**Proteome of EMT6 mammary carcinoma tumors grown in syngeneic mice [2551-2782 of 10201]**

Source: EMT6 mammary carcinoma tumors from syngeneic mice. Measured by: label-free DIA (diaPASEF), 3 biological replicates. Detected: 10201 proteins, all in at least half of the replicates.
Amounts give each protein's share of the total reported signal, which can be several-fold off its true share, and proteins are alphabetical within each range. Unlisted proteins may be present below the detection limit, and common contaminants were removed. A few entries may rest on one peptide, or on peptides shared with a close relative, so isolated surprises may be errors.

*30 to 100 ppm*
Abcb7 Iron-sulfur clusters transporter ABCB7, mitochondrial
Abcd1 ATP-binding cassette sub-family D member 1
Abr Active breakpoint cluster region-related protein
Actr10 Actin-related protein 10
Afap1 Actin filament-associated protein 1
Afg3l1 Mitochondrial inner membrane m-AAA protease component AFG3L1
Ak3 GTP:AMP phosphotransferase AK3, mitochondrial
Akap8 A-kinase anchor protein 8
Akt2 RAC-beta serine/threonine-protein kinase
Amfr E3 ubiquitin-protein ligase AMFR
Anapc4 Anaphase-promoting complex subunit 4
Apip Methylthioribulose-1-phosphate dehydratase
Arfgap1 ADP-ribosylation factor GTPase-activating protein 1
Arhgef25 Rho guanine nucleotide exchange factor 25
Armc1 Armadillo repeat-containing protein 1
Arrb2 Beta-arrestin-2
Asap2 Arf-GAP with SH3 domain, ANK repeat and PH domain-containing protein 2
Asl Argininosuccinate lyase
B4galnt1 Beta-1,4 N-acetylgalactosaminyltransferase 1
Bola1 BolA-like protein 1
Btf3 Transcription factor BTF3
Bysl Bystin
C4bpa C4b-binding protein
Cab39 Calcium-binding protein 39
Camk2g Calcium/calmodulin-dependent protein kinase type II subunit gamma
Casp7 Caspase-7
Casq1 Calsequestrin-1
Cast Calpastatin
Cavin3 Caveolae-associated protein 3
Cd180 CD180 antigen
Cd1d1 Antigen-presenting glycoprotein CD1d1
Cdc16 Cell division cycle protein 16 homolog
Cdc23 Cell division cycle protein 23 homolog
Cebpz CCAAT/enhancer-binding protein zeta
Celf1 CUGBP Elav-like family member 1
Cenpa Histone H3-like centromeric protein A
Cgnl1 Cingulin-like protein 1
Clybl Citramalyl-CoA lyase, mitochondrial
Cmpk2 UMP-CMP kinase 2, mitochondrial
Cmtm3 CKLF-like MARVEL transmembrane domain-containing protein 3
Cmtr1 Cap-specific mRNA (nucleoside-2'-O-)-methyltransferase 1
Col4a2 Collagen alpha-2(IV) chain
Cops6 COP9 signalosome complex subunit 6
Cops7a COP9 signalosome complex subunit 7a
Cpox Oxygen-dependent coproporphyrinogen-III oxidase, mitochondrial
Cpsf2 Cleavage and polyadenylation specificity factor subunit 2
Ctcf Transcriptional repressor CTCF
Cul4a Cullin-4A
Czib CXXC motif containing zinc binding protein
Dctn3 Dynactin subunit 3
Dcun1d4 DCN1-like protein 4
Ddx47 Probable ATP-dependent RNA helicase DDX47
Denr Density-regulated protein
Dnajb4 DnaJ homolog subfamily B member 4
Dnajc2 DnaJ homolog subfamily C member 2
Dpm3 Dolichol-phosphate mannosyltransferase subunit 3
Dpy19l1 Protein C-mannosyl-transferase DPY19L1
Drp2 Dystrophin-related protein 2
Dtymk Thymidylate kinase
Dync2i1 Cytoplasmic dynein 2 intermediate chain 1
Ebna1bp2 Probable rRNA-processing protein EBP2
Eif2ak2 Interferon-induced, double-stranded RNA-activated protein kinase
Eps8l1 Epidermal growth factor receptor kinase substrate 8-like protein 1
Ergic3 Endoplasmic reticulum-Golgi intermediate compartment protein 3
Evl Ena/VASP-like protein
Exosc3 Exosome complex component RRP40
Extl2 Exostosin-like 2
Fpr2 Formyl peptide receptor 2
Fut8 Alpha-(1,6)-fucosyltransferase
Gatd1 Glutamine amidotransferase-like class 1 domain-containing protein 1
Gbp6 Guanylate-binding protein 6
Gnpnat1 Glucosamine 6-phosphate N-acetyltransferase
Golga7 Golgin subfamily A member 7
H2-Ab1 H-2 class II histocompatibility antigen, A beta chain
H2bc1 Histone H2B type 1-A
Habp2 Factor VII-activating protease
Hectd1 E3 ubiquitin-protein ligase HECTD1
Hgsnat Heparan-alpha-glucosaminide N-acetyltransferase
Hip1 Huntingtin-interacting protein 1
Ifitm3 Interferon-induced transmembrane protein 3
Igf1r Insulin-like growth factor 1 receptor
Ik Protein Red
Imp4 U3 small nucleolar ribonucleoprotein protein IMP4
Impa2 Inositol monophosphatase 2
Itga7 Integrin alpha-7
Itgal Integrin alpha-L
Itpr3 Inositol 1,4,5-trisphosphate-gated calcium channel ITPR3
Jagn1 Protein jagunal homolog 1
Jchain Immunoglobulin J chain
Kctd10 BTB/POZ domain-containing adapter for CUL3-mediated RhoA degradation protein 3
Krr1 KRR1 small subunit processome component homolog
Lamtor2 Ragulator complex protein LAMTOR2
Lamtor5 Ragulator complex protein LAMTOR5
Lrrfip1 Leucine-rich repeat flightless-interacting protein 1
Maged1 Melanoma-associated antigen D1
Mak16 Protein MAK16 homolog
Man1a2 Mannosyl-oligosaccharide 1,2-alpha-mannosidase IB
Map2k4 Dual specificity mitogen-activated protein kinase kinase 4
Mbnl2 Muscleblind-like protein 2
Metap1 Methionine aminopeptidase 1
Mfsd1 Lysosomal dipeptide transporter MFSD1
Mical1 [F-actin]-monooxygenase MICAL1
Mix23 Protein MIX23
Mmp8 Neutrophil collagenase
Mmut Methylmalonyl-CoA mutase, mitochondrial
Mpc2 Mitochondrial pyruvate carrier 2
Mrpl38 Large ribosomal subunit protein mL38
Mrps27 Small ribosomal subunit protein mS27
Mrps5 Small ribosomal subunit protein uS5m
Mrps6 Small ribosomal subunit protein bS6m
Mrps9 Small ribosomal subunit protein uS9m
Msto1 Protein misato homolog 1
mt-Co3 Cytochrome c oxidase subunit 3
Mt-Cyb Cytochrome b
Mycbp2 E3 ubiquitin-protein ligase MYCBP2
Myef2 Myelin expression factor 2
Ncald Neurocalcin-delta
Ncoa5 Nuclear receptor coactivator 5
Nek7 Serine/threonine-protein kinase Nek7
Nhlrc2 NHL repeat-containing protein 2
Nup133 Nuclear pore complex protein Nup133
Nup37 Nucleoporin Nup37
Nup62 Nuclear pore glycoprotein p62
Nxf1 Nuclear RNA export factor 1
Opa1 Dynamin-like GTPase OPA1, mitochondrial
P01634 Ig kappa chain V-V region MOPC 21
P01674 Ig kappa chain V-III region PC 2154
P01915 H-2 class II histocompatibility antigen, E-D beta chain
P18528 Ig heavy chain V region 6.96
P3h4 Endoplasmic reticulum protein SC65
Pcyt1b Choline-phosphate cytidylyltransferase B
Peak1 Inactive tyrosine-protein kinase PEAK1
Pfas Phosphoribosylformylglycinamidine synthase
Phpt1 14 kDa phosphohistidine phosphatase
Pi4k2b Phosphatidylinositol 4-kinase type 2-beta
Pigt GPI-anchor transamidase component PIGT
Pla1a Phospholipase A1 member A
Plaat3 Phospholipase A and acyltransferase 3
Plekho2 Pleckstrin homology domain-containing family O member 2
Plrg1 Pleiotropic regulator 1
Pofut1 GDP-fucose protein O-fucosyltransferase 1
Poglut2 Protein O-glucosyltransferase 2
Polr1c DNA-directed RNA polymerases I and III subunit RPAC1
Polr2c DNA-directed RNA polymerase II subunit RPB3
Polr2h DNA-directed RNA polymerases I, II, and III subunit RPABC3
Pom121 Nuclear envelope pore membrane protein POM 121
Ppm1a Protein phosphatase 1A
Ppp1r12a Protein phosphatase 1 regulatory subunit 12A
Ppp1r12b Protein phosphatase 1 regulatory subunit 12B
Ppp6c Serine/threonine-protein phosphatase 6 catalytic subunit
Pqbp1 Polyglutamine-binding protein 1
Prkacb cAMP-dependent protein kinase catalytic subunit beta
Prps2 Ribose-phosphate pyrophosphokinase 2
Psen1 Presenilin-1
Psmg2 Proteasome assembly chaperone 2
Ptk2 Focal adhesion kinase 1
Pum1 Pumilio homolog 1
Pwp1 Periodic tryptophan protein 1 homolog
Rab8a Ras-related protein Rab-8A
Rab9a Ras-related protein Rab-9A
Rbm34 RNA-binding protein 34
Rfc4 Replication factor C subunit 4
Rmdn3 Regulator of microtubule dynamics protein 3
Rock2 Rho-associated protein kinase 2
Rpl32-ps Putative large ribosomal subunit protein eL32'
Rpl7l1 Large ribosomal subunit protein uL30-like 1
Rrp12 RRP12-like protein
Sap18 Histone deacetylase complex subunit SAP18
Scaf8 SR-related and CTD-associated factor 8
Scarb2 Lysosome membrane protein 2
Sccpdh Saccharopine dehydrogenase-like oxidoreductase
Serhl Serine hydrolase-like protein
Serpina10 Protein Z-dependent protease inhibitor
Sin3a Paired amphipathic helix protein Sin3a
Slc12a4 Solute carrier family 12 member 4
Slc25a10 Mitochondrial dicarboxylate carrier
Slc25a22 Mitochondrial glutamate carrier 1
Slc27a4 Long-chain fatty acid transport protein 4
Slc28a2 Sodium/nucleoside cotransporter 2
Slc37a2 Glucose-6-phosphate exchanger SLC37A2
Smap2 Stromal membrane-associated protein 2
Smarca2 SWI/SNF-related matrix-associated actin-dependent regulator of chromatin subfamily A member 2
Smcr8 Guanine nucleotide exchange protein SMCR8
Snw1 SNW domain-containing protein 1
Snx17 Sorting nexin-17
Snx18 Sorting nexin-18
Spag9 C-Jun-amino-terminal kinase-interacting protein 4
Spg21 Maspardin
Srpk2 SRSF protein kinase 2
Srxn1 Sulfiredoxin-1
Ssh3 Protein phosphatase Slingshot homolog 3
Stat2 Signal transducer and activator of transcription 2
Steap1 STEAP1 protein
Strn Striatin
Stx18 Syntaxin-18
Stx4 Syntaxin-4
Supt5h Transcription elongation factor SPT5
Sympk Symplekin
Tapbpl Tapasin-related protein
Tbc1d17 TBC1 domain family member 17
Tbcd Tubulin-specific chaperone D
Thoc1 THO complex subunit 1
Timm23 Mitochondrial import inner membrane translocase subunit Tim23
Tkfc Triokinase/FMN cyclase
Tm9sf1 Transmembrane 9 superfamily member 1
Tmed1 Transmembrane emp24 domain-containing protein 1
Tmem63a Mechanosensitive cation channel TMEM63A
Tmem63b Mechanosensitive cation channel TMEM63B
Tmod1 Tropomodulin-1
Tnks1bp1 182 kDa tankyrase-1-binding protein
Tomm22 Mitochondrial import receptor subunit TOM22 homolog
Tram1 Translocating chain-associated membrane protein 1
Trip10 Cdc42-interacting protein 4
Tsg101 Tumor susceptibility gene 101 protein
Txlna Alpha-taxilin
Tyw1 S-adenosyl-L-methionine-dependent tRNA 4-demethylwyosine synthase TYW1
Uap1 UDP-N-acetylhexosamine pyrophosphorylase
Ube3c Ubiquitin-protein ligase E3C
Ubxn7 UBX domain-containing protein 7
Unc93b1 Protein unc-93 homolog B1
Uqcc2 Ubiquinol-cytochrome c reductase complex assembly factor 2
Uxs1 UDP-glucuronic acid decarboxylase 1
Wipi2 WD repeat domain phosphoinositide-interacting protein 2
Xab2 Pre-mRNA-splicing factor SYF1
Xrcc5 X-ray repair cross-complementing protein 5
Yipf4 Protein YIPF4
Ykt6 Synaptobrevin homolog YKT6
Yme1l1 ATP-dependent zinc metalloprotease YME1L1
Zc3h11a Zinc finger CCCH domain-containing protein 11A
Zcchc8 Zinc finger CCHC domain-containing protein 8
Znfx1 NFX1-type zinc finger-containing protein 1
Zpr1 Zinc finger protein ZPR1